**hisF Multifunctional fusion protein in Staphylococcus aureus**

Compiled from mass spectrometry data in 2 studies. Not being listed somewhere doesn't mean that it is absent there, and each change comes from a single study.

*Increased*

Staphylococcus aureus JE2 (MRSA) cultures grown on agar | growth on bovine serum vs growth on BHI | quantified only in Serum (n=5)
Staphylococcus aureus JE2 (MRSA) cultures grown on agar | growth in milk vs growth on BHI | quantified only in Milk (n=5)

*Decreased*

Staphylococcus aureus USA300 JE2 strains grown in Mueller-Hinton broth | monensin-resistant mutant 1 vs susceptible parent strain | 1.7x (n=2)
Staphylococcus aureus USA300 JE2 strains grown in Mueller-Hinton broth | monensin-resistant mutant 2 vs susceptible parent strain | 1.7x (n=2)
Staphylococcus aureus USA300 JE2 strains grown in Mueller-Hinton broth | monensin-resistant mutant 3 vs susceptible parent strain | 1.8x (n=2)
Staphylococcus aureus USA300 JE2 strains grown in Mueller-Hinton broth | monensin-resistant mutant 4 vs susceptible parent strain | 2x (n=2)
Staphylococcus aureus JE2 (MRSA) cultures grown on agar | growth in milk vs growth on bovine serum | 5.3x (n=5)